Title: Ubiquitin-conjugating enzyme E2 variant 3 (uevld) in Danio rerio [Q6DBY5]

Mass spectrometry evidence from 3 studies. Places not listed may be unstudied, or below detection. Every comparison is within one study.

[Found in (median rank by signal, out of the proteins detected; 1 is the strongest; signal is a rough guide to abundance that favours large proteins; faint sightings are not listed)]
embryo — no. 2100 of 7700 (1 study)
larval trunk — no. 3100 of 5700 (1 study)
PAC2 cells — no. 3700 of 6400 (1 study)